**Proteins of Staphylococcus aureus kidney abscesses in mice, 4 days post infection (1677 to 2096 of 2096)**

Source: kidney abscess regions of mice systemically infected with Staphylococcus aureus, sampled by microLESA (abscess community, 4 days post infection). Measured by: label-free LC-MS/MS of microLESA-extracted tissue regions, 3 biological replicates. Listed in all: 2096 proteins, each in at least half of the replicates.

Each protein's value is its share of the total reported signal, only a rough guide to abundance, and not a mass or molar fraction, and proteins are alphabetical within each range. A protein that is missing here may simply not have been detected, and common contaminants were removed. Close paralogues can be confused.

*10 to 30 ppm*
Gene	Protein	Matched species
Ablim1	Actin-binding LIM protein 1	Mus musculus
Acad10	Acyl-CoA dehydrogenase family member 10	Mus musculus
Acbd5	Acyl-CoA-binding domain-containing protein 5	Mus musculus
Acod1	Cis-aconitate decarboxylase	Mus musculus
Acot7	Cytosolic acyl coenzyme A thioester hydrolase	Mus musculus
Actl6a	Actin-like protein 6A	Mus musculus
Adsl	Adenylosuccinate lyase	Mus musculus
Afdn	Afadin	Mus musculus
Agps	Alkyldihydroxyacetonephosphate synthase, peroxisomal	Mus musculus
Agrn	Agrin	Mus musculus
Ahcyl1	S-adenosylhomocysteine hydrolase-like protein 1	Mus musculus
Akap13	A-kinase anchor protein 13	Mus musculus
Akap8	A-kinase anchor protein 8	Mus musculus
Aldh16a1	Aldehyde dehydrogenase family 16 member A1	Mus musculus
Amacr	Alpha-methylacyl-CoA racemase	Mus musculus
Anp32e	Acidic leucine-rich nuclear phosphoprotein 32 family member E	Mus musculus
Ap2a1	AP-2 complex subunit alpha-1	Mus musculus
Apip	Methylthioribulose-1-phosphate dehydratase	Mus musculus
Appl1	DCC-interacting protein 13-alpha	Mus musculus
Arap1	Arf-GAP with Rho-GAP domain, ANK repeat and PH domain-containing protein 1	Mus musculus
Arhgap17	Rho GTPase-activating protein 17	Mus musculus
Arid1a	AT-rich interactive domain-containing protein 1A	Mus musculus
As3mt	Arsenite methyltransferase	Mus musculus
Asph	Aspartyl/asparaginyl beta-hydroxylase	Mus musculus
Atxn2l	Ataxin-2-like protein	Mus musculus
Bag6	Large proline-rich protein BAG6	Mus musculus
Bcap29	B-cell receptor-associated protein 29	Mus musculus
Bcas2	Pre-mRNA-splicing factor SPF27	Mus musculus
Blmh	Bleomycin hydrolase	Mus musculus
Camk2d/Camk2a	Calcium/calmodulin-dependent protein kinase type II subunit delta	Mus musculus
Ccar2	Cell cycle and apoptosis regulator protein 2	Mus musculus
Cd300lf	CMRF35-like molecule 1	Mus musculus
Cd74	H-2 class II histocompatibility antigen gamma chain	Mus musculus
Cdk13	Cyclin-dependent kinase 13	Mus musculus
Cggbp1	CGG triplet repeat-binding protein 1	Mus musculus
Cgnl1	Cingulin-like protein 1	Mus musculus
Chlsn	Cholesin	Mus musculus
Clns1a	Methylosome subunit pICln	Mus musculus
Clpp	ATP-dependent Clp protease proteolytic subunit, mitochondrial	Mus musculus
Col1a2	Collagen alpha-2(I) chain	Mus musculus
Comt	Catechol O-methyltransferase	Mus musculus
Copg2	Coatomer subunit gamma-2	Mus musculus
Cops8	COP9 signalosome complex subunit 8	Mus musculus
Cryzl2	Quinone oxidoreductase-like protein 2	Mus musculus
Csnk2a1	Casein kinase II subunit alpha	Mus musculus
Cwc15	Spliceosome-associated protein CWC15 homolog	Mus musculus
Cyth4	Cytohesin-4	Mus musculus
Dglucy	D-glutamate cyclase, mitochondrial	Mus musculus
Dpf2	Zinc finger protein ubi-d4	Mus musculus
Dpp3	Dipeptidyl peptidase 3	Mus musculus
Drg1	Developmentally-regulated GTP-binding protein 1	Mus musculus
Echdc2	Enoyl-CoA hydratase domain-containing protein 2, mitochondrial	Mus musculus
Ecpas	Proteasome adapter and scaffold protein ECM29	Mus musculus
Eftud2	116 kDa U5 small nuclear ribonucleoprotein component	Mus musculus
Ehbp1l1	EH domain-binding protein 1-like protein 1	Mus musculus
Ehd2	EH domain-containing protein 2	Mus musculus
Ehd3	EH domain-containing protein 3	Mus musculus
Emb	Embigin	Mus musculus
Eml4	Echinoderm microtubule-associated protein-like 4	Mus musculus
eno	Enolase	Staphylococcus aureus
Epb41l5	Band 4.1-like protein 5	Mus musculus
Epn1	Epsin-1	Mus musculus
Esyt2	Extended synaptotagmin-2	Mus musculus
Ethe1	Persulfide dioxygenase ETHE1, mitochondrial	Mus musculus
Fahd2a	Oxaloacetate tautomerase Fahd2a, mitochondrial	Mus musculus
Fbn1	Fibrillin-1	Mus musculus
Fgr	Tyrosine-protein kinase Fgr	Mus musculus
Fkbp2	Peptidyl-prolyl cis-trans isomerase FKBP2	Mus musculus
Fkbp8	Peptidyl-prolyl cis-trans isomerase FKBP8	Mus musculus
Folh1	Glutamate carboxypeptidase 2	Mus musculus
Frg1	Protein FRG1	Mus musculus
Fubp3	Far upstream element (FUSE) binding protein 3	Mus musculus
Fxyd5	FXYD domain-containing ion transport regulator 5	Mus musculus
Gaa	Lysosomal alpha-glucosidase	Mus musculus
Galk1	Galactokinase	Mus musculus
Gatad2b	Transcriptional repressor p66-beta	Mus musculus
Gatd1	Glutamine amidotransferase-like class 1 domain-containing protein 1	Mus musculus
Gbe1	1,4-alpha-glucan-branching enzyme	Mus musculus
Get3	ATPase GET3	Mus musculus
Gfpt1/Gfpt2	Glutamine--fructose-6-phosphate aminotransferase [isomerizing] 1	Mus musculus
Gigyf2	GRB10-interacting GYF protein 2	Mus musculus
Gipc1	PDZ domain-containing protein GIPC1	Mus musculus
Gls	Glutaminase kidney isoform, mitochondrial	Mus musculus
Glyr1	Cytokine-like nuclear factor N-PAC	Mus musculus
Gmfb	Glia maturation factor beta	Mus musculus
Gmps	GMP synthase [glutamine-hydrolyzing]	Mus musculus
Gna13	Guanine nucleotide-binding protein subunit alpha-13	Mus musculus
Gng12	Guanine nucleotide-binding protein G(I)/G(S)/G(O) subunit gamma-12	Mus musculus
Gnl3	Guanine nucleotide-binding protein-like 3	Mus musculus
Golga3	Golgin subfamily A member 3	Mus musculus
Golim4	Golgi integral membrane protein 4	Mus musculus
Gphn	Gephyrin	Mus musculus
Gpr84	G-protein coupled receptor 84	Mus musculus
Gstt1	Glutathione S-transferase theta-1	Mus musculus
H2-Ab1	H-2 class II histocompatibility antigen, A beta chain	Mus musculus
Hip1r	Huntingtin-interacting protein 1-related protein	Mus musculus
Hmgcl	Hydroxymethylglutaryl-CoA lyase, mitochondrial	Mus musculus
Hnrnph2	Heterogeneous nuclear ribonucleoprotein H2	Mus musculus
Hnrnpll	Heterogeneous nuclear ribonucleoprotein L-like	Mus musculus
Hoga1	4-hydroxy-2-oxoglutarate aldolase, mitochondrial	Mus musculus
Hpcal1	Hippocalcin-like protein 1	Mus musculus
Hsd11b1	11-beta-hydroxysteroid dehydrogenase 1	Mus musculus
Hsd17b12	Very-long-chain 3-oxoacyl-CoA reductase	Mus musculus
Ilf3	Interleukin enhancer-binding factor 3	Mus musculus
Inpp1	Inositol polyphosphate 1-phosphatase	Mus musculus
Irak3	Interleukin-1 receptor-associated kinase 3	Mus musculus
Itih2	Inter-alpha-trypsin inhibitor heavy chain H2	Mus musculus
Itpa	Inosine triphosphate pyrophosphatase	Mus musculus
Kpna2	Importin subunit alpha-1	Mus musculus
Lamb2	Laminin subunit beta-2	Mus musculus
Larp1	La-related protein 1	Mus musculus
Larp4	La-related protein 4	Mus musculus
Larp4b	La-related protein 4B	Mus musculus
Lemd2	LEM domain-containing protein 2	Mus musculus
Lgals3bp	Galectin-3-binding protein	Mus musculus
Lgals9	Galectin-9	Mus musculus
Lgmn	Legumain	Mus musculus
Lig1	DNA ligase 1	Mus musculus
Lin7c	Protein lin-7 homolog C	Mus musculus
Lrba	Lipopolysaccharide-responsive and beige-like anchor protein	Mus musculus
Lyplal1	Lysophospholipase-like protein 1	Mus musculus
Maged2	Melanoma-associated antigen D1	Mus musculus
Man2a1	Alpha-mannosidase 2	Mus musculus
Man2b1	Lysosomal alpha-mannosidase	Mus musculus
Map4k4	Mitogen-activated protein kinase kinase kinase kinase 4	Mus musculus
Mapkapk2	MAP kinase-activated protein kinase 2	Mus musculus
Mat2b	Methionine adenosyltransferase 2 subunit beta	Mus musculus
Mcm4	DNA replication licensing factor MCM4	Mus musculus
Mdc1	Mediator of DNA damage checkpoint protein 1	Mus musculus
Mindy1	Ubiquitin carboxyl-terminal hydrolase MINDY-1	Mus musculus
Mogs	Mannosyl-oligosaccharide glucosidase	Mus musculus
Mov10	Putative helicase MOV-10	Mus musculus
Mprip	Myosin phosphatase Rho-interacting protein	Mus musculus
Ms4a3	Membrane-spanning 4-domains subfamily A member 3	Mus musculus
Mta2	Metastasis-associated protein MTA2	Mus musculus
Mtap	S-methyl-5'-thioadenosine phosphorylase	Mus musculus
Myg1	MYG1 exonuclease	Mus musculus
Myo9b	Unconventional myosin-IXb	Mus musculus
N4bp1	NEDD4-binding protein 1	Mus musculus
Nadk	NAD kinase	Mus musculus
Naga	Alpha-N-acetylgalactosaminidase	Mus musculus
Napg	Gamma-soluble NSF attachment protein	Mus musculus
Naxd	ATP-dependent (S)-NAD(P)H-hydrate dehydratase	Mus musculus
Ncam1	Neural cell adhesion molecule 1	Mus musculus
Ndufc2	NADH dehydrogenase [ubiquinone] 1 subunit C2	Mus musculus
Nedd4	E3 ubiquitin-protein ligase NEDD4	Mus musculus
Nelfe	Negative elongation factor E	Mus musculus
Nit2	Omega-amidase NIT2	Mus musculus
Nmes1	Normal mucosa of esophagus-specific gene 1 protein	Mus musculus
Npepl1	Probable aminopeptidase NPEPL1	Mus musculus
Nphs2	Podocin	Mus musculus
Nsun2	RNA cytosine C(5)-methyltransferase NSUN2	Mus musculus
Nub1	NEDD8 ultimate buster 1	Mus musculus
Nudt5	ADP-sugar pyrophosphatase	Mus musculus
Nup214	Nuclear pore complex protein Nup214	Mus musculus
Ola1	Obg-like ATPase 1	Mus musculus
Osbp	Oxysterol-binding protein 1	Mus musculus
Oxr1	Oxidation resistance protein 1	Mus musculus
Pacs1	Phosphofurin acidic cluster sorting protein 1	Mus musculus
Parp4	Protein mono-ADP-ribosyltransferase PARP4	Mus musculus
Pcbp2	Poly(rC)-binding protein 2	Mus musculus
Pck2	Phosphoenolpyruvate carboxykinase [GTP], mitochondrial	Mus musculus
Pdcd10	Programmed cell death protein 10	Mus musculus
Pde2a	cGMP-dependent 3',5'-cyclic phosphodiesterase	Mus musculus
pdhB	Pyruvate dehydrogenase E1 component subunit beta	Staphylococcus aureus
Pdk3	[Pyruvate dehydrogenase (acetyl-transferring)] kinase isozyme 3, mitochondrial	Mus musculus
Pfdn1	Prefoldin subunit 1	Mus musculus
Pfdn6	Prefoldin subunit 6	Mus musculus
Pfkfb4	6-phosphofructo-2-kinase/fructose-2,6-bisphosphatase 4	Mus musculus
Pgp	Glycerol-3-phosphate phosphatase	Mus musculus
Pgrmc1	Membrane-associated progesterone receptor component 1	Mus musculus
Pirb	Paired immunoglobulin-like receptor B	Mus musculus
Pkn2	Serine/threonine-protein kinase N2	Mus musculus
Plcb3	1-phosphatidylinositol 4,5-bisphosphate phosphodiesterase beta-3	Mus musculus
Plod3	Multifunctional procollagen lysine hydroxylase and glycosyltransferase LH3	Mus musculus
Pls1	Plastin-1	Mus musculus
Plvap	Plasmalemma vesicle-associated protein	Mus musculus
Plxnb2	Plexin-B2	Mus musculus
Pml	Protein PML	Mus musculus
Polr2b	DNA-directed RNA polymerase II subunit RPB2	Mus musculus
Ppfia1	Ppfia1 protein	Mus musculus
Ppp1r18	Phostensin	Mus musculus
Preb	Guanine nucleotide-exchange factor SEC12	Mus musculus
Prkcb	Protein kinase C beta type	Mus musculus
Prpf40a	Pre-mRNA-processing factor 40 homolog A	Mus musculus
Prrc1	Protein PRRC1	Mus musculus
Psip1	PC4 and SFRS1-interacting protein	Mus musculus
Psmb5	Proteasome subunit beta type-5	Mus musculus
Psmb6	Proteasome subunit beta type-6	Mus musculus
Psmd5	26S proteasome non-ATPase regulatory subunit 5	Mus musculus
Ptgr1	Prostaglandin reductase 1	Mus musculus
Ptpn23	Tyrosine-protein phosphatase non-receptor type 23	Mus musculus
Pura	Transcriptional activator protein Pur-alpha	Mus musculus
Pycard	Apoptosis-associated speck-like protein containing a CARD	Mus musculus
Rab31	Ras-related protein Rab-31	Mus musculus
Rabl6	Rab-like protein 6	Mus musculus
Rad21	Double-strand-break repair protein rad21 homolog	Mus musculus
Rangap1	Ran GTPase-activating protein 1	Mus musculus
Rap1gds1	Rap1 GTPase-GDP dissociation stimulator 1	Mus musculus
Rbm17	Splicing factor 45	Mus musculus
Rbms1/Rbms3	RNA-binding motif, single-stranded-interacting protein 1	Mus musculus
Rbx1	E3 ubiquitin-protein ligase RBX1	Mus musculus
Rer1	Protein RER1	Mus musculus
Rmdn3	Regulator of microtubule dynamics protein 3	Mus musculus
Rnf20	E3 ubiquitin-protein ligase BRE1A	Mus musculus
Rnmt	mRNA cap guanine-N(7) methyltransferase	Mus musculus
Rock1	Rho-associated protein kinase 1	Mus musculus
Rock2	Rho-associated protein kinase 2	Mus musculus
rplQ	Large ribosomal subunit protein bL17	Staphylococcus aureus
rpmD	Large ribosomal subunit protein uL30	Staphylococcus aureus
Samd9l	Sterile alpha motif domain-containing protein 9-like	Mus musculus
SAUSA300_1795	UPF0342 protein SAUSA300_1795	Staphylococcus aureus
Scfd1	Sec1 family domain-containing protein 1	Mus musculus
Scly	Selenocysteine lyase	Mus musculus
Sec24b	SEC24 homolog B, COPII coat complex component	Mus musculus
Sec62	Translocation protein SEC62	Mus musculus
Sh3gl1	Endophilin-A2	Mus musculus
Sh3glb1	Endophilin-B1	Mus musculus
Shc1	SHC-transforming protein 1	Mus musculus
Slc1a5	Neutral amino acid transporter B(0)	Mus musculus
Slc25a11	Mitochondrial 2-oxoglutarate/malate carrier protein	Mus musculus
Slc25a20	Mitochondrial carnitine/acylcarnitine carrier protein	Mus musculus
Smndc1	Survival of motor neuron-related-splicing factor 30	Mus musculus
Snrpc	U1 small nuclear ribonucleoprotein C	Mus musculus
Sod3	Extracellular superoxide dismutase [Cu-Zn]	Mus musculus
Sp1	Transcription factor Sp1	Mus musculus
Sp100	Nuclear autoantigen Sp-100	Mus musculus
Sp3	Transcription factor Sp3	Mus musculus
Specc1	Cytospin-B	Mus musculus
Spn	Leukosialin	Mus musculus
Stam2	Signal transducing adapter molecule 2	Mus musculus
Stau1	Double-stranded RNA-binding protein Staufen homolog 1	Mus musculus
Stfa1	Stefin-1	Mus musculus
Swap70	Switch-associated protein 70	Mus musculus
Syf2	Pre-mRNA-splicing factor SYF2	Mus musculus
Synj1	Synaptojanin-1	Mus musculus
Tbc1d1	TBC1 domain family member 1	Mus musculus
Tial1	Nucleolysin TIAR	Mus musculus
tig	Trigger factor	Staphylococcus aureus
Timm13	Mitochondrial import inner membrane translocase subunit Tim13	Mus musculus
Timm50	Mitochondrial import inner membrane translocase subunit TIM50	Mus musculus
tkt	Transketolase	Staphylococcus aureus
Tln2	Talin-2	Mus musculus
Tm9sf2	Transmembrane 9 superfamily member 2	Mus musculus
Tmed4	Transmembrane emp24 domain-containing protein 4	Mus musculus
Tmed5	Transmembrane emp24 domain-containing protein 5	Mus musculus
Tmem214	Transmembrane protein 214	Mus musculus
Tnfaip8	Tumor necrosis factor alpha-induced protein 8	Mus musculus
Tomm70	Mitochondrial import receptor subunit TOM70	Mus musculus
Tor1aip1	Torsin-1A-interacting protein 1	Mus musculus
Tppp3	Tubulin polymerization-promoting protein family member 3	Mus musculus
Tsg101	Tumor susceptibility gene 101 protein	Mus musculus
Tubb3	Tubulin beta-3 chain	Mus musculus
Tubb6	Tubulin beta-6 chain	Mus musculus
Tut7	Terminal uridylyltransferase 7	Mus musculus
Txlna	Alpha-taxilin	Mus musculus
U2surp	U2 snRNP-associated SURP motif-containing protein	Mus musculus
Uap1	UDP-N-acetylhexosamine pyrophosphorylase	Mus musculus
Ube2m	NEDD8-conjugating enzyme Ubc12	Mus musculus
Ugt3a2	UDP-glucuronosyltransferase 3A2	Mus musculus
Usp15	Ubiquitin carboxyl-terminal hydrolase 15	Mus musculus
Usp39	Ubiquitin carboxyl-terminal hydrolase 39	Mus musculus
Vrk1	Serine/threonine-protein kinase VRK1	Mus musculus
Vta1	Vacuolar protein sorting-associated protein VTA1 homolog	Mus musculus
Vwa8	von Willebrand factor A domain-containing protein 8	Mus musculus
Vwf	von Willebrand factor	Mus musculus
Wbp11	WW domain-binding protein 11	Mus musculus
Wipf1	WAS/WASL-interacting protein family member 1	Mus musculus
Zc3h15	Zinc finger CCCH domain-containing protein 15	Mus musculus
Zc3hc1	Zinc finger C3HC-type protein 1	Mus musculus
Zdhhc5	Palmitoyltransferase ZDHHC5	Mus musculus
Zfr	Zinc finger RNA-binding protein	Mus musculus
Znf207	BUB3-interacting and GLEBS motif-containing protein ZNF207	Mus musculus
Znf326	DBIRD complex subunit ZNF326	Mus musculus

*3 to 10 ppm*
Symbol	Protein	Matched species
Aass	Alpha-aminoadipic semialdehyde synthase, mitochondrial	Mus musculus
Acad9	Complex I assembly factor ACAD9, mitochondrial	Mus musculus
Acap2	Arf-GAP with coiled-coil, ANK repeat and PH domain-containing protein 2	Mus musculus
Acox3	Peroxisomal acyl-coenzyme A oxidase 3	Mus musculus
Acsf3	Malonate--CoA ligase ACSF3, mitochondrial	Mus musculus
Acss1	Acetyl-coenzyme A synthetase 2-like, mitochondrial	Mus musculus
Acy1	Aminoacylase-1	Mus musculus
Ahsa1	Activator of 90 kDa heat shock protein ATPase homolog 1	Mus musculus
Ap3s1	AP-3 complex subunit sigma-1	Mus musculus
Arg2	Arginase-2, mitochondrial	Mus musculus
Arhgef2	Rho guanine nucleotide exchange factor 2	Mus musculus
Arid3a	AT-rich interactive domain-containing protein 3A	Mus musculus
Arrb1	Beta-arrestin-1	Mus musculus
Atad3a	ATPase family AAA domain-containing protein 3A	Mus musculus
Atp13a1	Endoplasmic reticulum transmembrane helix translocase	Mus musculus
Atp6v0a4	V-type proton ATPase 116 kDa subunit a 4	Mus musculus
Atxn2	Ataxin-2	Mus musculus
B4galnt1	Beta-1,4 N-acetylgalactosaminyltransferase 1	Mus musculus
Babam1	BRISC and BRCA1-A complex member 1	Mus musculus
Brcc3	Lys-63-specific deubiquitinase BRCC36	Mus musculus
Bzw2	eIF5-mimic protein 1	Mus musculus
C1qc	Complement C1q subcomponent subunit C	Mus musculus
Card9	Caspase recruitment domain-containing protein 9	Mus musculus
Cbr3	Carbonyl reductase [NADPH] 3	Mus musculus
Ccar1	Cell division cycle and apoptosis regulator protein 1	Mus musculus
Ccdc12	Coiled-coil domain-containing protein 12	Mus musculus
Ccdc93	Coiled-coil domain-containing protein 93	Mus musculus
Cdh13	Cadherin-13	Mus musculus
Cdk5rap3	CDK5 regulatory subunit-associated protein 3	Mus musculus
Chi3l1	Chitinase-3-like protein 1	Mus musculus
Ciao2b	Cytosolic iron-sulfur assembly component 2B	Mus musculus
Clip2	CAP-Gly domain-containing linker protein 2	Mus musculus
Cnot3	CCR4-NOT transcription complex subunit 3	Mus musculus
Coa7	Cytochrome c oxidase assembly factor 7	Mus musculus
codY	Global transcriptional regulator CodY	Staphylococcus aureus
Cops2	COP9 signalosome complex subunit 2	Mus musculus
Crnkl1	Crooked neck-like protein 1	Mus musculus
Cspg4	Chondroitin sulfate proteoglycan 4	Mus musculus
Cul3	Cullin-3	Mus musculus
Cyp4f3	Cytochrome P450 4F3	Mus musculus
Czib	CXXC motif containing zinc binding protein	Mus musculus
Dctn4	Dynactin subunit 4	Mus musculus
Def6	Differentially expressed in FDCP 6	Mus musculus
Dlgap4	Disks large-associated protein 4	Mus musculus
Dpp7	Dipeptidyl peptidase 2	Mus musculus
Dtx3l	E3 ubiquitin-protein ligase DTX3L	Mus musculus
Eml3	Echinoderm microtubule-associated protein-like 3	Mus musculus
Enah	Protein enabled homolog	Mus musculus
Ermp1	Endoplasmic reticulum metallopeptidase 1	Mus musculus
Exoc3	Exocyst complex component 3	Mus musculus
Exoc4	Exocyst complex component 4	Mus musculus
Fes	Tyrosine-protein kinase Fes/Fps	Mus musculus
Fgd3	FYVE, RhoGEF and PH domain-containing protein 3	Mus musculus
Fmnl2	Formin-like protein 2	Mus musculus
Fmr1	Fragile X messenger ribonucleoprotein 1	Mus musculus
Fxr2	RNA-binding protein FXR2	Mus musculus
Gcat	2-amino-3-ketobutyrate coenzyme A ligase, mitochondrial	Mus musculus
Gfus	GDP-L-fucose synthase	Mus musculus
Git1	ARF GTPase-activating protein GIT1	Mus musculus
Glb1	Beta-galactosidase	Mus musculus
Golgb1	Golgin B1	Mus musculus
Guk1	Guanylate kinase	Mus musculus
Hexa	Beta-hexosaminidase subunit alpha	Mus musculus
Hspa12a	Heat shock 70 kDa protein 12A	Mus musculus
Hspa2	Heat shock-related 70 kDa protein 2	Mus musculus
Huwe1	E3 ubiquitin-protein ligase HUWE1	Mus musculus
Ide	Insulin-degrading enzyme	Mus musculus
Ifi35	Interferon-induced 35 kDa protein homolog	Mus musculus
Ik	Protein Red	Mus musculus
Inf2	Inverted formin-2	Mus musculus
Ipo9	Importin-9	Mus musculus
Irak4	Interleukin-1 receptor-associated kinase 4	Mus musculus
Irgm2	Immunity-related GTPase family M protein 2	Mus musculus
Itga5	Integrin alpha-5	Mus musculus
Itgav	Integrin alpha-V	Mus musculus
Kank1	KN motif and ankyrin repeat domains 1	Mus musculus
Klc1	Kinesin light chain 1	Mus musculus
Krt19	Keratin, type I cytoskeletal 19	Mus musculus
Kyat3	Kynurenine--oxoglutarate transaminase 3	Mus musculus
L2hgdh	L-2-hydroxyglutarate dehydrogenase, mitochondrial	Mus musculus
Letm1	Mitochondrial proton/calcium exchanger protein	Mus musculus
Lipe	Hormone-sensitive lipase	Mus musculus
Lztfl1	Leucine zipper transcription factor-like protein 1	Mus musculus
Mapkapk3	MAP kinase-activated protein kinase 3	Mus musculus
Mcm2	DNA replication licensing factor MCM2	Mus musculus
Mdp1	Magnesium-dependent phosphatase 1	Mus musculus
Mtch2	Mitochondrial carrier homolog 2	Mus musculus
Mthfd1l	Monofunctional C1-tetrahydrofolate synthase, mitochondrial	Mus musculus
Ncbp3	Nuclear cap-binding protein subunit 3	Mus musculus
Nrbp1	Nuclear receptor-binding protein	Mus musculus
Nrp1	Neuropilin-1	Mus musculus
Nup210	Nuclear pore membrane glycoprotein 210	Mus musculus
Nup35	Nucleoporin NUP35	Mus musculus
Nup54	Nuclear pore complex protein Nup54	Mus musculus
Nup62	Nuclear pore glycoprotein p62	Mus musculus
Nup98	Nuclear pore complex protein Nup98-Nup96	Mus musculus
Osbpl3	Oxysterol-binding protein-related protein 3	Mus musculus
Osbpl9	Oxysterol-binding protein-related protein 9	Mus musculus
Papss1	Bifunctional 3'-phosphoadenosine 5'-phosphosulfate synthase 1	Mus musculus
Pdlim2	PDZ and LIM domain protein 2	Mus musculus
Pds5b	Sister chromatid cohesion protein PDS5 homolog B	Mus musculus
Pex14	Peroxisomal membrane protein PEX14	Mus musculus
Pfn2	Profilin-2	Mus musculus
Pigr	Polymeric immunoglobulin receptor	Mus musculus
Pin4	Peptidyl-prolyl cis-trans isomerase NIMA-interacting 4	Mus musculus
Pla2g4a	Cytosolic phospholipase A2	Mus musculus
Plod1	Procollagen-lysine,2-oxoglutarate 5-dioxygenase 1	Mus musculus
Ppme1	Protein phosphatase methylesterase 1	Mus musculus
Ppp1r10	Serine/threonine-protein phosphatase 1 regulatory subunit 10	Mus musculus
Ppp1r12c	Protein phosphatase 1 regulatory subunit 12C	Mus musculus
Ppp2r5e	Serine/threonine-protein phosphatase 2A 56 kDa regulatory subunit epsilon isoform	Mus musculus
Prcc	Papillary Renal Cell carcinoma (Translocation-associated)	Mus musculus
Prg4	Proteoglycan 4	Mus musculus
Prpf6	Pre-mRNA-processing factor 6	Mus musculus
Ptpn7	Tyrosine-protein phosphatase non-receptor type 7	Mus musculus
Puf60	Poly(U)-binding-splicing factor PUF60	Mus musculus
Qsox1	Sulfhydryl oxidase 1	Mus musculus
Rab3il1	Guanine nucleotide exchange factor for Rab-3A	Mus musculus
Rabac1	Prenylated Rab acceptor protein 1	Mus musculus
Rbbp5	Retinoblastoma-binding protein 5	Mus musculus
Rbm12	RNA-binding protein 12	Mus musculus
Rbm15	RNA-binding protein 15	Mus musculus
Reps1	RalBP1-associated Eps domain-containing protein 1	Mus musculus
Rragc/Rragd	Ras-related GTP-binding protein C	Mus musculus
Sec24d	SEC24 homolog D, COPII coat complex component	Mus musculus
Sec63	Translocation protein SEC63 homolog	Mus musculus
Setd3	Actin-histidine N-methyltransferase	Mus musculus
Skt	Sickle tail protein	Mus musculus
Smarcb1	SWI/SNF-related matrix-associated actin-dependent regulator of chromatin subfamily B member 1	Mus musculus
Smtn	Smoothelin	Mus musculus
Stam	Signal transducing adapter molecule 1	Mus musculus
Sting1	Stimulator of interferon genes protein	Mus musculus
Strn4	Striatin-4	Mus musculus
Tns2	Tensin-2	Mus musculus
Top2b	DNA topoisomerase 2-beta	Mus musculus
Tram1	Translocating chain-associated membrane protein 1	Mus musculus
Trappc8	Trafficking protein particle complex 8	Mus musculus
Trip12	E3 ubiquitin-protein ligase TRIP12	Mus musculus
Tsn	Translin	Mus musculus
U2af2	Splicing factor U2AF 65 kDa subunit	Mus musculus
Ubxn7	UBX domain-containing protein 7	Mus musculus
Vma22	Vacuolar ATPase assembly protein VMA22	Mus musculus
Zpr1	Zinc finger protein ZPR1	Mus musculus

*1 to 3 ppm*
Gene	Protein
Exoc2	Exocyst complex component 2
Kynu	Kynureninase
Zc3hav1	Zinc finger CCCH-type antiviral protein 1